## Methanococcus maripaludis rpl34e, Large ribosomal subunit protein eL34

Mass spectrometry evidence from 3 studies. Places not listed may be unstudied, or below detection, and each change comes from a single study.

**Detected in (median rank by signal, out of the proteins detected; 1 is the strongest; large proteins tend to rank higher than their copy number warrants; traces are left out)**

cultured cells: #350 of 730 (3 studies, 140 to 360)
cultured cells (Methanococcus maripaludis with Desulfovibrio vulgaris): #1500 of 3000 (1 study)

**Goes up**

syntrophic coculture of Methanococcus maripaludis and Desulfovibrio vulgaris; HR2 coculture sample 300 vs ancestral coculture: 5.4-fold (n=5)
syntrophic coculture of Methanococcus maripaludis and Desulfovibrio vulgaris; HR2 coculture sample 1000 vs ancestral coculture: 3-fold (n=5)